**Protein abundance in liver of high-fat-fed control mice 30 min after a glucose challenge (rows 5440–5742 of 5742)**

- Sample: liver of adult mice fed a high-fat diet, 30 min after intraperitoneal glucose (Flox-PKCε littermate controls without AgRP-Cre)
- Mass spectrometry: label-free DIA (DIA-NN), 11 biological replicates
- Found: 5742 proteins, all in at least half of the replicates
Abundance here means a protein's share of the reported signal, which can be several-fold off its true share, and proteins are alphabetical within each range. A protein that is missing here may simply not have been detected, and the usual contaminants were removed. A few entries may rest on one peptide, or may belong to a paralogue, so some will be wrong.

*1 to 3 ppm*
- Akap11
- Bcat2 (Branched-chain-amino-acid aminotransferase, mitochondrial)
- Champ1 (Chromosome alignment-maintaining phosphoprotein 1)
- Crb3 (Protein crumbs homolog 3)
- Ddx49 (Probable ATP-dependent RNA helicase DDX49)
- Dusp12 (Dual specificity protein phosphatase 12)
- Erf (ETS domain-containing transcription factor ERF)
- Fbxo21 (F-box only protein 21)
- Gpatch8 (G patch domain-containing protein 8)
- Ifit3 (Interferon-induced protein with tetratricopeptide repeats 3)
- Lrch3 (DISP complex protein LRCH3)
- Myo19 (Unconventional myosin-XIX)
- Nol8 (Nucleolar protein 8)
- Nvl (Nuclear valosin-containing protein-like)
- Pak1ip1 (p21-activated protein kinase-interacting protein 1)
- Pet100 (Protein PET100 homolog, mitochondrial)
- Rpain (RPA-interacting protein)
- Saa1 (Serum amyloid A-1 protein)
- Slc12a4 (Solute carrier family 12 member 4)
- Smad2 (Mothers against decapentaplegic homolog 2)
- Smg5 (Nonsense-mediated mRNA decay factor SMG5)
- Tmem50a (Transmembrane protein 50A)
- Tyk2 (Non-receptor tyrosine-protein kinase TYK2)
- Usp33 (Ubiquitin carboxyl-terminal hydrolase 33)
- Wipf2 (WAS/WASL-interacting protein family member 2)
- Zbtb44 (Zinc finger and BTB domain-containing protein 44)
- Zbtb7a (Zinc finger and BTB domain-containing protein 7A)
- Zmynd8

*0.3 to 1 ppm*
- 2410002F23Rik
- Abhd2 (Monoacylglycerol lipase ABHD2)
- Acbd6 (Acyl-CoA-binding domain-containing protein 6)
- Ahsp (Alpha-hemoglobin-stabilizing protein)
- Aldh18a1 (Delta-1-pyrroline-5-carboxylate synthase)
- Anapc2 (Anaphase-promoting complex subunit 2)
- Ankrd27 (Ankyrin repeat domain-containing protein 27)
- Ano6 (Anoctamin-6)
- Ap4b1 (AP-4 complex subunit beta-1)
- Apaf1 (Apoptotic protease-activating factor 1)
- Arap1 (Arf-GAP with Rho-GAP domain, ANK repeat and PH domain-containing protein 1)
- Arfrp1 (ADP-ribosylation factor-related protein 1)
- Arhgap25 (Rho GTPase-activating protein 25)
- Arhgap6 (Rho GTPase-activating protein 6)
- Atp2c1 (Calcium-transporting ATPase type 2C member 1)
- Bach1 (Transcription regulator protein BACH1)
- Bcar1 (Breast cancer anti-estrogen resistance protein 1)
- Bicra (BRD4-interacting chromatin-remodeling complex-associated protein)
- Brd1 (Bromodomain-containing protein 1)
- Brd7 (Bromodomain-containing protein 7)
- Brd8 (Bromodomain-containing protein 8)
- C9orf72 (Guanine nucleotide exchange factor C9orf72 homolog)
- Cd180 (CD180 antigen)
- Cd48 (CD48 antigen)
- Cdc42bpg (Serine/threonine-protein kinase MRCK gamma)
- Cfap20 (Cilia- and flagella-associated protein 20)
- Cgrrf1 (Cell growth regulator with RING finger domain protein 1)
- Clcn4 (H(+)/Cl(-) exchange transporter 4)
- Clec12a (C-type lectin domain family 12 member A)
- Clec16a (Protein CLEC16A)
- Clock (Circadian locomoter output cycles protein kaput)
- Cnnm3 (Metal transporter CNNM3)
- Crym (Ketimine reductase mu-crystallin)
- Cttnbp2nl (CTTNBP2 N-terminal-like protein)
- Cwf19l2 (CWF19-like protein 2)
- Cxxc5 (CXXC-type zinc finger protein 5)
- Dcaf5 (DDB1- and CUL4-associated factor 5)
- Dcun1d5 (DCN1-like protein 5)
- Ddx20 (Probable ATP-dependent RNA helicase DDX20)
- Ddx51 (ATP-dependent RNA helicase DDX51)
- Ddx59 (Probable ATP-dependent RNA helicase DDX59)
- Dennd4a
- Dhx8 (ATP-dependent RNA helicase DHX8)
- Dnajc16 (DnaJ homolog subfamily C member 16)
- Dnmt1 (DNA (cytosine-5)-methyltransferase 1)
- Dph7 (Diphthine methyltransferase)
- Ehbp1 (EH domain-binding protein 1)
- Epx (Eosinophil peroxidase)
- Fam174a (Membrane protein FAM174A)
- Fastkd5 (FAST kinase domain-containing protein 5, mitochondrial)
- Fbxo38 (F-box only protein 38)
- Fbxo9 (F-box only protein 9)
- Fbxw9
- Fen1 (Flap endonuclease 1)
- Fgd2 (FYVE, RhoGEF and PH domain-containing protein 2)
- Fgl1 (Fibrinogen-like protein 1)
- Filip1l (Filamin A-interacting protein 1-like)
- Fiz1 (Flt3-interacting zinc finger protein 1)
- Focad (Focadhesin)
- Fpgs (Folylpolyglutamate synthase, mitochondrial)
- Frmd8 (FERM domain-containing protein 8)
- Gga3 (ADP-ribosylation factor-binding protein GGA3)
- Ggh (Gamma-glutamyl hydrolase)
- Gimap8 (GTPase IMAP family member 8)
- Gna14 (Guanine nucleotide-binding protein subunit alpha-14)
- Gnl2 (Nucleolar GTP-binding protein 2)
- Gpatch2 (G patch domain-containing protein 2)
- Gtf2e1 (General transcription factor IIE subunit 1)
- Gtf2h1 (General transcription factor IIH subunit 1)
- Gtf3c5 (General transcription factor 3C polypeptide 5)
- Gtpbp10 (GTP-binding protein 10)
- Gtpbp3 (5-taurinomethyluridine-[tRNA] synthase subunit GTPB3, mitochondrial)
- Gtpbp6 (Putative GTP-binding protein 6)
- Hdac4 (Histone deacetylase 4)
- Heatr6 (HEAT repeat-containing protein 6)
- Heca
- Hltf (Helicase-like transcription factor)
- Ints12 (Integrator complex subunit 12)
- Ints14 (Integrator complex subunit 14)
- Ip6k1 (Inositol hexakisphosphate kinase 1)
- Ipo13 (Importin-13)
- Itpkb
- Kif3b (Kinesin-like protein KIF3B)
- Klhdc10 (Kelch domain-containing protein 10)
- Lamb1 (Laminin subunit beta-1)
- Lnx2 (Ligand of Numb protein X 2)
- Lrat (Lecithin retinol acyltransferase)
- Lrrc32 (Transforming growth factor beta activator LRRC32)
- Lrrc41 (Leucine-rich repeat-containing protein 41)
- Lrrc8d (Volume-regulated anion channel subunit LRRC8D)
- Lsg1 (Large subunit GTPase 1 homolog)
- Ltbp4 (Latent-transforming growth factor beta-binding protein 4)
- Ltbr (Tumor necrosis factor receptor superfamily member 3)
- Lztr1 (Leucine-zipper-like transcriptional regulator 1)
- Lzts3 (Leucine zipper putative tumor suppressor 3)
- Map2k7 (Dual specificity mitogen-activated protein kinase kinase 7)
- Map3k5 (Mitogen-activated protein kinase kinase kinase 5)
- Map4k3 (Mitogen-activated protein kinase kinase kinase kinase 3)
- Mcm6 (DNA replication licensing factor MCM6)
- Mdc1 (Mediator of DNA damage checkpoint protein 1)
- Med12 (Mediator of RNA polymerase II transcription subunit 12)
- Med14 (Mediator of RNA polymerase II transcription subunit 14)
- Med15 (Mediator of RNA polymerase II transcription subunit 15)
- Med23 (Mediator of RNA polymerase II transcription subunit 23)
- Med25 (Mediator of RNA polymerase II transcription subunit 25)
- Med31 (Mediator of RNA polymerase II transcription subunit 31)
- Mettl1 (tRNA (guanine-N(7)-)-methyltransferase)
- Mettl15 (12S rRNA N(4)-cytidine methyltransferase METTL15)
- Mfge8 (Lactadherin)
- Mfsd10 (Major facilitator superfamily domain-containing protein 10)
- Mindy2 (Ubiquitin carboxyl-terminal hydrolase MINDY-2)
- Mink1 (Misshapen-like kinase 1)
- Mospd3 (Motile sperm domain-containing protein 3)
- Mphosph8 (M-phase phosphoprotein 8)
- Mt2 (Metallothionein-2)
- Mta3 (Metastasis-associated protein MTA3)
- Mtfmt (Methionyl-tRNA formyltransferase, mitochondrial)
- Mtmr14 (Phosphatidylinositol-3,5-bisphosphate 3-phosphatase MTMR14)
- Mtrfr (Mitochondrial translation release factor in rescue)
- Myof (Myoferlin)
- Nat1 (Arylamine N-acetyltransferase 1)
- Nav2
- Ncoa2 (Nuclear receptor coactivator 2)
- Ndufaf8 (NADH dehydrogenase [ubiquinone] 1 alpha subcomplex assembly factor 8)
- Nedd4l (E3 ubiquitin-protein ligase NEDD4-like)
- Nek1 (Serine/threonine-protein kinase Nek1)
- Nes (Nestin)
- Nip7 (60S ribosome subunit biogenesis protein NIP7 homolog)
- Noc4l (Nucleolar complex protein 4 homolog)
- Nos1ap (Carboxyl-terminal PDZ ligand of neuronal nitric oxide synthase protein)
- Notch1 (Neurogenic locus notch homolog protein 1)
- Nr1h3 (Oxysterols receptor LXR-alpha)
- Nsd3 (Histone-lysine N-methyltransferase NSD3)
- Nup188 (Nucleoporin NUP188)
- Ogfod1 (Prolyl 3-hydroxylase OGFOD1)
- Papola (Poly(A) polymerase alpha)
- Pcf11 (Pre-mRNA cleavage complex 2 protein Pcf11)
- Pcm1 (Pericentriolar material 1 protein)
- Pdp1 ([Pyruvate dehydrogenase [acetyl-transferring]]-phosphatase 1, mitochondrial)
- Pdpr (Pyruvate dehydrogenase phosphatase regulatory subunit, mitochondrial)
- Pfkfb3
- Pitpnm2 (Membrane-associated phosphatidylinositol transfer protein 2)
- Pja2 (E3 ubiquitin-protein ligase Praja-2)
- Plagl2
- Plekhm1 (Pleckstrin homology domain-containing family M member 1)
- Plxna1 (Plexin-A1)
- Pno1 (RNA-binding protein PNO1)
- Pop4 (Ribonuclease P protein subunit p29)
- Ppan (Suppressor of SWI4 1 homolog)
- Pptc7 (Protein phosphatase PTC7 homolog)
- Prpf18 (Pre-mRNA-splicing factor 18)
- R3hdm2 (R3H domain-containing protein 2)
- Rad17 (Cell cycle checkpoint protein RAD17)
- Rai1 (Retinoic acid-induced protein 1)
- Ranbp9 (Ran-binding protein 9)
- Rapgef1
- Rb1cc1 (RB1-inducible coiled-coil protein 1)
- Rbck1 (RanBP-type and C3HC4-type zinc finger-containing protein 1)
- Rbl2 (Retinoblastoma-like protein 2)
- Rbm6
- Rbmx2 (RNA-binding motif protein, X-linked 2)
- Repin1 (DNA-binding protein REPIN1)
- Rftn1 (Raftlin)
- Rictor (Rapamycin-insensitive companion of mTOR)
- Rilpl1 (RILP-like protein 1)
- Ring1 (E3 ubiquitin-protein ligase RING1)
- Rnaseh2b (Ribonuclease H2 subunit B)
- Rragc (Ras-related GTP-binding protein C)
- Rreb1 (Ras-responsive element-binding protein 1)
- Rsf1
- Rspry1 (RING finger and SPRY domain-containing protein 1)
- Rsrc2 (Arginine/serine-rich coiled-coil protein 2)
- Sdcbp (Syntenin-1)
- Serinc3 (Serine incorporator 3)
- Serpina11 (Serpin A11)
- Setd2 (Histone-lysine N-methyltransferase SETD2)
- Sgf29 (SAGA-associated factor 29)
- Sh3bp5 (SH3 domain-binding protein 5)
- Slc1a4 (Neutral amino acid transporter A)
- Slc25a35 (Solute carrier family 25 member 35)
- Slc25a47 (Solute carrier family 25 member 47)
- Slc35a1 (CMP-sialic acid transporter)
- Slc36a1 (Proton-coupled amino acid transporter 1)
- Slc3a1 (Amino acid transporter heavy chain SLC3A1)
- Slc43a2 (Large neutral amino acids transporter small subunit 4)
- Slpi (Antileukoproteinase)
- Smarcad1 (SWI/SNF-related matrix-associated actin-dependent regulator of chromatin subfamily A containing DEAD/H box 1)
- Smg1 (Serine/threonine-protein kinase SMG1)
- Smpd3 (Sphingomyelin phosphodiesterase 3)
- Smtn (Smoothelin)
- Smurf2 (E3 ubiquitin-protein ligase SMURF2)
- Sowahb (Ankyrin repeat domain-containing protein SOWAHB)
- Spns1 (Protein spinster homolog 1)
- Srfbp1 (Serum response factor-binding protein 1)
- Taf6 (Transcription initiation factor TFIID subunit 6)
- Tbc1d1 (TBC1 domain family member 1)
- Tepsin (AP-4 complex accessory subunit Tepsin)
- Terf2 (Telomeric repeat-binding factor 2)
- Tlk1 (Serine/threonine-protein kinase tousled-like 1)
- Tmem131 (Transmembrane protein 131)
- Tmem177 (Transmembrane protein 177)
- Tmem39b (Transmembrane protein 39B)
- Tmem51 (Transmembrane protein 51)
- Tmem70 (Transmembrane protein 70, mitochondrial)
- Tnfrsf1a (Tumor necrosis factor receptor superfamily member 1A)
- Trim41 (E3 ubiquitin-protein ligase TRIM41)
- Trim47 (E3 ubiquitin-protein ligase TRIM47)
- Trmt1l (tRNA (guanine(27)-N(2))-dimethyltransferase)
- Trrap (Transformation/transcription domain-associated protein)
- Ttc17 (Tetratricopeptide repeat protein 17)
- Ttc7b (Tetratricopeptide repeat protein 7B)
- Ttpal (Alpha-tocopherol transfer protein-like)
- Tubgcp4 (Gamma-tubulin complex component 4)
- Uchl1 (Ubiquitin carboxyl-terminal hydrolase isozyme L1)
- Uhrf1bp1l
- Uimc1 (BRCA1-A complex subunit RAP80)
- Urgcp (Up-regulator of cell proliferation)
- Usf2 (Upstream stimulatory factor 2)
- Usp34 (Ubiquitin carboxyl-terminal hydrolase 34)
- Usp46 (Ubiquitin carboxyl-terminal hydrolase 46)
- Utp25 (U3 small nucleolar RNA-associated protein 25 homolog)
- Utp4 (U3 small nucleolar RNA-associated protein 4 homolog)
- Vav1 (Proto-oncogene vav)
- Vhl (von Hippel-Lindau disease tumor suppressor)
- Vps11 (Vacuolar protein sorting-associated protein 11 homolog)
- Vps54 (Vacuolar protein sorting-associated protein 54)
- Wdr89 (WD repeat-containing protein 89)
- Yaf2 (YY1-associated factor 2)
- Zbtb7b (Zinc finger and BTB domain-containing protein 7B)
- Zdhhc21 (Palmitoyltransferase ZDHHC21)
- Zfand3 (AN1-type zinc finger protein 3)
- Zfand5 (AN1-type zinc finger protein 5)
- Zfyve26 (Zinc finger FYVE domain-containing protein 26)
- Zfyve9
- Znf318 (Zinc finger protein 318)
- Znf787 (Zinc finger protein 787)
- Znf830 (Zinc finger protein 830)
- Zswim8 (Zinc finger SWIM domain-containing protein 8)
- Zyg11b (Protein zyg-11 homolog B)

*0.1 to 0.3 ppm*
- Bcl7a (B-cell CLL/lymphoma 7 protein family member A)
- Cyp2c38 (Cytochrome P450 2C38)
- Cys1 (Cystin-1)
- Ddx47 (Probable ATP-dependent RNA helicase DDX47)
- Eral1 (GTPase Era, mitochondrial)
- Esrra (Steroid hormone receptor ERR1)
- Gemin5 (Gem-associated protein 5)
- Irak1 (Interleukin-1 receptor-associated kinase 1)
- Kri1 (Protein KRI1 homolog)
- Ltbp1 (Latent-transforming growth factor beta-binding protein 1)
- Me2 (NAD-dependent malic enzyme, mitochondrial)
- Med8 (Mediator of RNA polymerase II transcription subunit 8)
- Mtmr3 (Phosphatidylinositol-3,5-bisphosphate 3-phosphatase MTMR3)
- Nme6 (Nucleoside diphosphate kinase 6)
- Nt5dc2
- Pikfyve (1-phosphatidylinositol 3-phosphate 5-kinase)
- Prkab2 (5'-AMP-activated protein kinase subunit beta-2)
- Prr16 (Protein Largen)
- Psat1 (Phosphoserine aminotransferase)
- Ptp4a2 (Protein tyrosine phosphatase type IVA 2)
- Rab31 (Ras-related protein Rab-31)
- Rit1 (GTP-binding protein Rit1)
- Rsrp1 (Arginine/serine-rich protein 1)
- Selenow (Selenoprotein W)
- Snip1 (Smad nuclear-interacting protein 1)
- Sppl2b (Signal peptide peptidase-like 2B)
- Stxbp6 (Syntaxin-binding protein 6)
- Syde1 (Rho GTPase-activating protein SYDE1)
- Thsd1 (Thrombospondin type-1 domain-containing protein 1)
- Trim33 (E3 ubiquitin-protein ligase TRIM33)
- Ubr7 (Putative E3 ubiquitin-protein ligase UBR7)
- Urb1 (Nucleolar pre-ribosomal-associated protein 1)
- Usb1 (U6 snRNA phosphodiesterase 1)
- Vps8 (Vacuolar protein sorting-associated protein 8 homolog)
- Wdr36
- Zbtb14 (Zinc finger and BTB domain-containing protein 14)